**rnfG Ion-translocating oxidoreductase complex subunit G, Pseudomonas aeruginosa**

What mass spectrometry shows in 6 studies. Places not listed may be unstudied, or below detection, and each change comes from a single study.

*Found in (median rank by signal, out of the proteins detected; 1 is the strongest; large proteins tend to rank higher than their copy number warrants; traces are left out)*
• cultured cells (Pseudomonas aeruginosa with Pseudomonas phage WCHPA-P1): no. 1600 of 3400 (1 study)
• cultured cells: no. 2000 of 4100 (3 studies, 940 to 2800)

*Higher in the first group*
• Pseudomonas aeruginosa cultured in LB medium to early stationary phase | oxaborole-resistant mutant 5 vs wild type | quantified only in Mutant 5 (n=4)
• Pseudomonas aeruginosa cultured in LB medium to early stationary phase | oxaborole-resistant mutant 7 vs wild type | quantified only in Mutant 7 (n=4)
• Pseudomonas aeruginosa cultured in LB medium to early stationary phase | oxaborole-resistant mutant 10 vs wild type | quantified only in Mutant 10 (n=4)
• Pseudomonas aeruginosa cultured in LB medium to early stationary phase | oxaborole-resistant mutant 11 vs wild type | quantified only in Mutant 11 (n=4)

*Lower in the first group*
• Pseudomonas aeruginosa UCBPP-PA14 cells in MOPS minimal medium | nutrient-replete growth vs 48 h nitrogen starvation | 1.9x (n=4)
• Pseudomonas aeruginosa PA14 liquid cultures | 6 h vs 1 h of growth | 2.6x (n=4)
• Pseudomonas aeruginosa PA14 liquid cultures | 10 h vs 1 h of growth | 1.7x (n=4)